Title: ROHU_033085 (Glutamine gamma-glutamyltransferase) in Labeo rohita [A0A498LCV7]

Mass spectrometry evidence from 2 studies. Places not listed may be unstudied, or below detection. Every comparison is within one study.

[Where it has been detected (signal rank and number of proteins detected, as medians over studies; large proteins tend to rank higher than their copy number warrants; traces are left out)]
kidney (Labeo rohita with Edwardsiella tarda)  rank 150 of 660 (1 study)
intestine  rank 750 of 2000 (1 study)
kidney  rank 540 of 820 (1 study)